Title: Tc00.1047053509161.60 – AMMECR1 domain-containing protein, Trypanosoma cruzi

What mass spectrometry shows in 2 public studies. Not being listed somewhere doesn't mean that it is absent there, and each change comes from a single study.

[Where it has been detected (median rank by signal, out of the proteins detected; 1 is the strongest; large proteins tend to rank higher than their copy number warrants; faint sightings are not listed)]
- epimastigotes	no. 590 of 7500 (1 study)
- cultured cells	no. 670 of 1900 (1 study)
- cultured cells	no. 690 of 1900 (1 study)
- trypomastigotes	no. 960 of 3400 (1 study)
- amastigotes	no. 1800 of 4700 (1 study)